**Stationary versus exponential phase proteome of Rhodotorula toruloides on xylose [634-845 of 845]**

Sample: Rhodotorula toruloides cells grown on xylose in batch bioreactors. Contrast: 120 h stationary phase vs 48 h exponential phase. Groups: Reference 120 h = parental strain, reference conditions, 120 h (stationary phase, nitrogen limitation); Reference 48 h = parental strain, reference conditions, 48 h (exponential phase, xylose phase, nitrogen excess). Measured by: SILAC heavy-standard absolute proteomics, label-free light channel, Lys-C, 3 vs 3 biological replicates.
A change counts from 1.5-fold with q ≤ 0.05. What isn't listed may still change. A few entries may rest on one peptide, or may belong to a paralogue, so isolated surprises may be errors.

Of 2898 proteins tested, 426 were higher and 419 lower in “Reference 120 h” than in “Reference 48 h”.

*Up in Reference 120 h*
RHTO_02603, cAMP-dependent protein kinase catalytic subunit  1.7-fold
RHTO_00806, Aspartyl-tRNA synthetase  1.7-fold
RHTO_01547, Ca2+-binding actin-bundling protein  1.7-fold
RHTO_05111, WD repeat protein, G protein beta subunit-like protein  1.7-fold
RHTO_03013, Histone demethylase JARID1  1.7-fold
RHTO_02062, Succinate-semialdehyde dehydrogenase  1.7-fold
RHTO_07118, 3-ketoacyl-coA thiolase peroxisomal A  1.7-fold
RHTO_07686, Fatty acid oxygenase PpoA  1.7-fold
RHTO_02627, Chaperone protein  1.7-fold
RHTO_01440, Glutamate decarboxylase  1.7-fold
RHTO_04334, Respiratory chain complex I component  1.7-fold
RHTO_05499, DNA ligase  1.7-fold
RHTO_05680, Aldehyde dehydrogenase  1.7-fold
RHTO_06383, Cytochrome P450, family 46, subfamily A (Cholesterol 24(S)-hydroxylase)  1.7-fold
RHTO_00128, Ribosome biogenesis regulatory protein  1.7-fold
RHTO_02673, Benzyl alcohol dehydrogenase  1.7-fold
RHTO_04305, V-type proton ATPase subunit  1.6-fold
RHTO_08159, SFRS protein kinase  1.6-fold
RHTO_01794, Uncharacterized protein  1.6-fold
RHTO_00974, Antibiotic biosynthesis monooxygenase  1.6-fold
RHTO_07022, Cytochrome c oxidase assembly protein  1.6-fold
RHTO_04868, Plasma membrane SNARE protein  1.6-fold
RHTO_05609, Mitochondrial carrier protein, tricarboxylate carrier  1.6-fold
RHTO_08114, Replication factor C subunit 1  1.6-fold
RHTO_00243, Oxidoreductase,Oxoglutarate/iron-dependent oxygenase family  1.6-fold
RHTO_04091, V-type H+-transporting ATPase subunit E  1.6-fold
RHTO_05742, Prefoldin domain protein  1.6-fold
RHTO_05575, Ribosome biogenesis protein BMS1  1.6-fold
RHTO_04244, Ubiquitin-conjugating enzyme E2 variant  1.6-fold
RHTO_05406, WW/Rsp5/WWP domain containing protein  1.6-fold
RHTO_02385, Peroxiredoxin Q/BCP  1.6-fold
BNA1, 3-hydroxyanthranilate 3,4-dioxygenase  1.6-fold
RHTO_07523, Urease accessory protein ureg  1.6-fold
RHTO_03917, 3-oxoacyl-(Acyl-carrier-protein) reductase  1.6-fold
RHTO_01775, Glutamyl-trna synthetase  1.6-fold
RHTO_00197, Medium-chain acyl-CoA synthetase  1.6-fold
RHTO_01208, Negative regulator of the PHO system, protein serine/threonine kinase  1.6-fold
RHTO_07402, WASH complex, F-actin capping protein, alpha subunit  1.6-fold
RHTO_00401, Glutamine synthetase  1.6-fold
RHTO_00484, DASH complex subunit ASK1  1.6-fold
RHTO_00710, Glutathione S-transferase  1.6-fold
RHTO_05244, NADH-ubiquinone oxidoreductase  1.6-fold
RHTO_07719, Translation inhibitor endoribonuclease  1.6-fold
RHTO_01492, Oxysterol-binding protein  1.6-fold
RHTO_01329, Triosephosphate isomerase  1.6-fold
RHTO_03543, Acetyltransferase component of pyruvate dehydrogenase complex  1.6-fold
RHTO_00098, Pyruvate decarboxylase  1.6-fold
RHTO_06978, Bud emergence protein 1  1.6-fold
RHTO_06008, DNA-binding SAP domain containing protein  1.6-fold
RHTO_01067, Uracil phosphoribosyltransferase  1.6-fold
RHTO_07245, Cell cycle control protein, Cwf14  1.6-fold
RHTO_07596, Cofilin  1.6-fold
RHTO_01560, Fumarate reductase flavoprotein subunit  1.6-fold
RHTO_06256, Calcium calmodulin-dependent protein kinase  1.6-fold
RHTO_03246, NAD dependent oxidoreductase  1.6-fold
RHTO_00494, ATP-dependent 6-phosphofructokinase  1.6-fold
RHTO_00341, INO80 complex subunit F domain-containing protein  1.6-fold
RHTO_00543, BolA family protein  1.6-fold
RHTO_07766, Golgi to Endosome transporter  1.6-fold
RHTO_04258, Vacuolar proton pump subunit B  1.6-fold
RHTO_01762, Hamartin family protein  1.6-fold
RHTO_03087, Ribonucloprotein  1.6-fold
RHTO_03644, CsbD-like family protein  1.6-fold
RHTO_07226, Vacuolar transporter chaperone 1  1.6-fold
RHTO_02143, Actin cortical patch component  1.6-fold
RHTO_07513, Osomolarity two-component system, phosphorelay intermediate protein YPD1  1.6-fold
RHTO_03473, 3-hydroxyacyl-CoA-dehydrogenase, mitochondrial  1.6-fold
RHTO_03745, L-malate dehydrogenase  1.6-fold
RHTO_06584, WD-repeat protein  1.6-fold
RHTO_04163, V-type proton ATPase subunit C  1.6-fold
RHTO_08068, Ras-related protein Rab-7A  1.6-fold
RHTO_07576, Uncharacterized protein  1.6-fold
RHTO_00428, Eukaryotic translation initiation factor 3 62 kDa subunit  1.6-fold
RHTO_05567, GAF domain-containing protein  1.6-fold
RHTO_02721, Mitochondrial protein  1.6-fold
RHTO_00306, Cell wall integrity signaling protein  1.6-fold
RHTO_01260, Protein of UPF0121 family  1.6-fold
RHTO_03655, Mitochondrial ATPase inhibitor, IATP  1.6-fold
RHTO_00520, Uncharacterized protein  1.5-fold
RHTO_08090, Xaa-pro aminopeptidase  1.5-fold
RHTO_05769, Phospholipase D  1.5-fold
RHTO_08062, Dihydroxy-acid dehydratase  1.5-fold
RHTO_04109, S-formylglutathione hydrolase  1.5-fold
RHTO_05635, Transcription factor  1.5-fold
RHTO_06196, Trehalose synthase, glycosyltransferase family 4 protein  1.5-fold
RHTO_01273, Uncharacterized protein  1.5-fold
RHTO_04707, Catechol dioxygenase  1.5-fold
RHTO_03581, VHS domain containing protein  1.5-fold
RHTO_02596, Beta-1,3-N-acetylglucosaminyltransferase, glycosyltransferase family 49 protein  1.5-fold
RHTO_03177, Ribosome biogenesis protein RPF2  1.5-fold
RHTO_01754, Pyruvate dehydrogenase X component  1.5-fold
RHTO_03592, Transcription regulator  1.5-fold
RHTO_02352, Peptidase M20 domain-containing protein 2  1.5-fold
RHTO_04030, Calmodulin  1.5-fold
RHTO_00323, Enolase  1.5-fold
RHTO_05161, RNA-binding protein 8A  1.5-fold
RHTO_05759, Uncharacterized protein  1.5-fold
RHTO_06058, PWWP domain contaning protein  1.5-fold
RHTO_07121, Uncharacterized protein  1.5-fold
RHTO_01154, Prenylcysteine oxidase  1.5-fold
RHTO_08144, Methyltransferase domain-containing protein  1.5-fold
RHTO_01176, Antibiotic biosynthesis monooxygenase domain containing protein  1.5-fold
RHTO_02159, Protein-serine/threonine kinase  1.5-fold
RHTO_06369, Vacuolar protein sorting 26  1.5-fold
RHTO_04577, Cytochrome c oxidase, subunit Vb  1.5-fold
RHTO_07747, Alternative oxidase  1.5-fold
RHTO_06753, Sphingosine kinase  1.5-fold
RHTO_06913, Electron-transferring-flavoprotein dehydrogenase  1.5-fold
RHTO_00924, NEFA-interacting nuclear protein NIP30  1.5-fold

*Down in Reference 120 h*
RHTO_01078, SURF1-like protein  1.6-fold
RHTO_02988, C-1-tetrahydrofolate synthase  1.6-fold
RHTO_00088, Nucleoporin  1.6-fold
RHTO_02877, T-complex protein 1 subunit alpha  1.6-fold
RHTO_01860, CCR4-NOT transcription complex subunit 1  1.6-fold
RHTO_03089, GAF domain-like protein  1.6-fold
RHTO_07904, Chaperonin-containing t-complex zeta subunit, Cct6  1.6-fold
RHTO_06980, Eukaryotic translation initiation factor  1.6-fold
RHTO_05280, 1,3-beta-glucan synthase, glycosyltransferase family 48 protein  1.6-fold
RHTO_02671, Arginyl-tRNA synthetase  1.6-fold
RHTO_07750, ATP phosphoribosyltransferase  1.6-fold
RHTO_01654, Aldehyde Dehydrogenase  1.6-fold
RHTO_04502, Nuclear pore complex protein Nup205  1.6-fold
RHTO_04374, Serine/threonine-protein phosphatase 2A activator  1.6-fold
RHTO_06967, Mitochondrial large subunit ribosomal protein L11  1.6-fold
RHTO_00456, Chitin synthase, glycosyltransferase family 2 protein  1.6-fold
RHTO_05201, Ubiquitin carboxyl-terminal hydrolase 4/11/15  1.6-fold
RHTO_00301, Translation initiation factor eIF-2B beta subunit  1.6-fold
RHTO_02388, Importin-alpha export receptor  1.6-fold
RHTO_04575, Asparaginyl-trna synthetase  1.6-fold
RHTO_07046, Capsular associated protein  1.6-fold
RHTO_04072, ATP-dependent rna helicase dhx8  1.6-fold
RHTO_01717, Translation initiation factor eIF-2B gamma subunit  1.6-fold
RHTO_04843, Zinc metalloprotease  1.6-fold
RHTO_04495, Phospholipid/glycerol acyltransferase domain-containing protein  1.6-fold
RHTO_03121, Cell division control protein Cdc10  1.6-fold
RHTO_02886, Cytochrome c oxidase assembly protein COX19  1.6-fold
RHTO_05796, Molecular chaperone DnaK  1.6-fold
RHTO_06483, Mitochondrial carrier protein  1.6-fold
RHTO_06273, Phenylalanyl-tRNA synthetase beta chain  1.6-fold
RHTO_00474, Mitochondrial phosphate carrier protein  1.6-fold
RHTO_02931, Actin cytoskeleton organization protein  1.6-fold
RHTO_02848, 3-ketoacyl-CoA thiolase (POT1)  1.6-fold
RHTO_03636, Stress response protein NST1  1.6-fold
RHTO_03309, Vacuolar fusion protein Mon1  1.6-fold
RHTO_06092, Translation initiation factor eIF-2 beta subunit  1.6-fold
RHTO_05831, 2-hydroxyacid dehydrogenase  1.6-fold
RHTO_07164, mRNA transport regulator (Mtr10)  1.6-fold
RHTO_05964, 60S ribosomal protein l9  1.6-fold
RHTO_03892, AGC/NDR protein kinase  1.6-fold
RHTO_01057, Pentafunctional AROM polypeptide  1.6-fold
RHTO_06625, Ribonucleoprotein  1.6-fold
RHTO_01741, Glutaredoxin domain containing protein  1.6-fold
RHTO_00234, Lupus La protein  1.6-fold
RHTO_07988, Polyadenylate-binding protein  1.6-fold
RHTO_03965, 60S ribosomal protein l7  1.6-fold
RHTO_05549, Carbamoyl-phosphate synthase / aspartate carbamoyltransferase  1.6-fold
RHTO_02698, Aromatic-L-amino-acid decarboxylase  1.6-fold
RHTO_01371, Protease IV  1.6-fold
RHTO_07316, Chitin synthase, glycosyltransferase family 2 protein  1.6-fold
RHTO_03757, Phospho-2-dehydro-3-deoxyheptonate aldolase  1.6-fold
RHTO_02899, Ubiquitin fusion degradation protein 1  1.6-fold
RHTO_05390, F-type H+-transporting ATPase subunit b  1.6-fold
RHTO_02775, Ribosomal protein L31, mitochondrial  1.6-fold
RHTO_00975, Translation initiation factor 5B  1.6-fold
RHTO_05584, Nuclear pore complex protein Nup160  1.6-fold
RHTO_03619, Mitochondrial import inner membrane translocase subunit TIM13  1.6-fold
RHTO_05441, Alpha/beta hydrolase  1.6-fold
RHTO_02643, Tyrosine--tRNA ligase  1.6-fold
RHTO_00003, Nucleolar protein Nop52 variant  1.6-fold
RHTO_07223, Peptide alpha-N-acetyltransferase  1.6-fold
RHTO_04519, Cell division control protein Cdc12  1.5-fold
RHTO_00505, RNAPII degradation factor Def1  1.5-fold
RHTO_07000, DnaJ family protein  1.5-fold
RHTO_03502, Translocation protein SEC63  1.5-fold
RHTO_02321, Ubiquitin-conjugating enzyme E2 D/E  1.5-fold
RHTO_02790, DUF250 domain contaning protein  1.5-fold
RPS0, 40S ribosomal protein S0  1.5-fold
RHTO_04779, Cactin  1.5-fold
RHTO_07033, Non-specific serine/threonine protein kinase  1.5-fold
RHTO_01872, GATA transcription factor  1.5-fold
RHTO_03921, Elongation factor 1-gamma  1.5-fold
RHTO_06466, Casein kinase II subunit alpha  1.5-fold
RHTO_06824, Glycosyltransferase family 90 protein  1.5-fold
RHTO_03842, Dolichyl-diphosphooligosaccharide--protein glycosyltransferase subunit 1  1.5-fold
RHTO_05315, Mitochondrial peptidyl-trna hydrolase  1.5-fold
RHTO_01312, Uncharacterized protein  1.5-fold
RHTO_00321, Mannosyltransferase  1.5-fold
RHTO_00360, Ribosome biogenesis factor recycling AAA family ATPase  1.5-fold
RHTO_05451, COPII-coated vesicle membrane protein  1.5-fold
RHTO_05517, 60S ribosomal protein l6  1.5-fold
RHTO_03242, PH domain containing protein  1.5-fold
RHTO_07954, 60S ribosomal protein l3  1.5-fold
RHTO_00066, GMP synthase (Glutamine-hydrolysing)  1.5-fold
RHTO_06272, Mitochondrial import inner membrane translocase subunit TIM17  1.5-fold
RHTO_04114, 60S ribosomal protein l18  1.5-fold
RHTO_04134, Trimethyllysine dioxygenase  1.5-fold
RHTO_00414, DJ-1 family protein  1.5-fold
RHTO_01873, 60S ribosomal protein l5  1.5-fold
RHTO_06919, Short-chain dehydrogenase/reductase SDR family protein  1.5-fold
RHTO_06591, Metal ion binding protein  1.5-fold
RHTO_02477, Mob1/phocein family protein  1.5-fold
RHTO_05162, Elongation factor Tu  1.5-fold
RHTO_07007, Capsular associated protein, glycosyltransferase family 90 protein  1.5-fold
RHTO_01206, Peroxisomal carrier protein, adenine nucleotide transporter  1.5-fold
RHTO_06231, NADH-cytochrome b5 reductase  1.5-fold
RHTO_05011, 40S ribosomal protein s3  1.5-fold
RHTO_04341, tRNA-dihydrouridine(47) synthase  1.5-fold
RHTO_05097, Elongation factor 1-alpha  1.5-fold
RHTO_05726, Ser/Thr protein phosphatase family protein  1.5-fold
RHTO_01735, Cysteine desulfurase  1.5-fold
RHTO_04848, XPG I-region protein  1.5-fold
RHTO_01732, 3-methylcrotonyl-CoA carboxylase alpha subunit  1.5-fold